BT_1614 – Conserved domain protein in Bacteroides thetaiotaomicron

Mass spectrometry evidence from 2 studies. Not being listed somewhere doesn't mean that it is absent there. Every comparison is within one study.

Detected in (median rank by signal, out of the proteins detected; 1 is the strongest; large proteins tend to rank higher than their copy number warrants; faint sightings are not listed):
• cultured cells — #960 of 1900 (1 study)

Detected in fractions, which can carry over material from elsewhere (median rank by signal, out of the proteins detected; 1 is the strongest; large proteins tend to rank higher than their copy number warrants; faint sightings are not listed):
• cultured cells, membranes — #630 of 3200 (1 study)

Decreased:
• mucin vs glucose as sole carbon source, in Bacteroides thetaiotaomicron VPI-5482 cultures in minimal medium: quantified only in Glucose (n=3)
• soy protein vs glucose as sole carbon source, in Bacteroides thetaiotaomicron VPI-5482 cultures in minimal medium: quantified only in Glucose (n=3)
• yeast protein vs glucose as sole carbon source, in Bacteroides thetaiotaomicron VPI-5482 cultures in minimal medium: quantified only in Glucose (n=3)